Saccharomyces cerevisiae LCB2, Serine palmitoyltransferase 2

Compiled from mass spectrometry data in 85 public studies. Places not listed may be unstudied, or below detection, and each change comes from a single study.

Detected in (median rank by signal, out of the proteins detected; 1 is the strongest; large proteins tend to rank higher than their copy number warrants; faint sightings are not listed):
- meiotic cells; #900 of 2600 (1 study)
- cultured cells; #1100 of 3200 (68 studies, middle half 920 to 1400)
- colonies; #1300 of 2500 (1 study)

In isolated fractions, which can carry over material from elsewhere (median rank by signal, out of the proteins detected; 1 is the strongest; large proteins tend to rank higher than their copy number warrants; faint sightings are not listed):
- cultured cells, ER membranes, Rtn1 immunoisolation; #13 of 1600 (1 study)
- cultured cells, ER membranes, Elo3 immunoisolation; #82 of 2100 (1 study)
- cultured cells, carbonate-washed membranes; #120 of 2900 (1 study)
- cultured cells, vacuolar membrane; #120 of 2600 (1 study)
- cultured cells, nucleus; #300 of 3400 (1 study)
- cultured cells, 6,000 g pellet; #360 of 4000 (1 study)
- cultured cells, ribosomes; #300 of 1900 (1 study)
- cultured cells, 3,000 g pellet; #470 of 3900 (1 study)
- cultured cells, crude membranes; #460 of 3500 (1 study)
- cultured cells, insoluble fraction; #430 of 3000 (2 studies, 350 to 510)
- cultured cells, 1,000 g pellet; #490 of 3900 (1 study)
- cultured cells, 12,000 g pellet; #520 of 3600 (1 study)
- cultured cells, vacuoles; #490 of 2000 (2 studies, 410 to 570)
- cultured cells, mitochondria; #640 of 2900 (4 studies, 200 to 1000)
- cultured cells, chromatin; #880 of 4000 (1 study)

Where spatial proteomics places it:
- endoplasmic reticulum; yeast cells

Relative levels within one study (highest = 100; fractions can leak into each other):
- fractions of cultured cells: ER membranes, Rtn1 immunoisolation 100, carbonate-washed membranes 14, crude membranes 6, whole 2
- fractions of cultured cells: 6,000 g pellet 100, 3,000 g pellet 92, 1,000 g pellet 82, 12,000 g pellet 49, down to 24,000 g pellet 18

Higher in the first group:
- 42 °C for 30 min then recovery at 25 °C vs 25 °C, in soluble fraction of Saccharomyces cerevisiae cultures: 61× (n=3)

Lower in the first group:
- 42 °C for 60 min vs 25 °C, Hsf1-depleted Msn2/4-deleted cells, in Saccharomyces cerevisiae cells: 2.2× (n=3)
- 37 °C for 60 min vs 25 °C, Hsf1-depleted Msn2/4-deleted cells, in Saccharomyces cerevisiae cells: 1.8× (n=3)
- Hsf1 depletion with Msn2/Msn4 deletion vs wild type, at 37 °C for 60 min, in Saccharomyces cerevisiae cells: 1.5× (n=3)
- desiccated and rehydrated soluble fraction vs total lysate, in clarified lysate of Saccharomyces cerevisiae BY4742 cells from log-phase culture: 5.3× (n=3)

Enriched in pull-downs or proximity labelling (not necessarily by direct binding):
- His-Hsc82 pull-down vs untagged strain pull-down, in cobalt-affinity pull-downs from UV-irradiated Saccharomyces cerevisiae W303 cells: 2.3× (n=3)
- ALFA-tagged Lcb1 pull-down vs untagged control pull-down, in anti-ALFA pull-downs from Saccharomyces cerevisiae cells: 750× (n=3)
- ALFA-tagged Lcb1 lacking transmembrane helix 1 pull-down vs untagged control pull-down, in anti-ALFA pull-downs from Saccharomyces cerevisiae cells: 410× (n=3)
- intermembrane space APEX vs no APEX, wild type, in streptavidin pull-downs of biotinylated proteins from isolated mitochondria of Saccharomyces cerevisiae: quantified only in WT IMS-APEX (n=4)

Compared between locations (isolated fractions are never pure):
- Elo3-isolated ER membranes vs whole cell lysate, in Saccharomyces cerevisiae cells expressing Elo3 bait grown in SCD complete medium: 25× higher (n=3)
- Rtn1-isolated ER membranes vs whole cell lysate, in Saccharomyces cerevisiae cells expressing Rtn1 bait grown in SCD complete medium: 21× higher (n=3)